RHTO_00602 (Aldo-keto reductase) in Rhodotorula toruloides

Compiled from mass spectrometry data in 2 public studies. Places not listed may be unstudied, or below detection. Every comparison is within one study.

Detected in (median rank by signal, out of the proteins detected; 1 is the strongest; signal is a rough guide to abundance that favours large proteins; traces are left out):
• cultured cells | rank 1200 of 3000 (2 studies)

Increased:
• xylose vs glucose as sole carbon source, in Rhodotorula toruloides CBS 14 cells grown in batch bioreactor cultures under nitrogen limitation: 4.4× (n=3)
• adapted strain with 20 mmol/L H2O2 (171 h) vs parental strain without H2O2 (168 h), both in late stationary phase, in Rhodotorula toruloides cells grown on xylose in batch bioreactors: 1.8× (n=3)

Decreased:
• 120 h stationary phase vs 48 h exponential phase, in Rhodotorula toruloides cells grown on xylose in batch bioreactors: 2.5× (n=3)
• 168 h late stationary phase vs 48 h exponential phase, in Rhodotorula toruloides cells grown on xylose in batch bioreactors: 4.2× (n=3)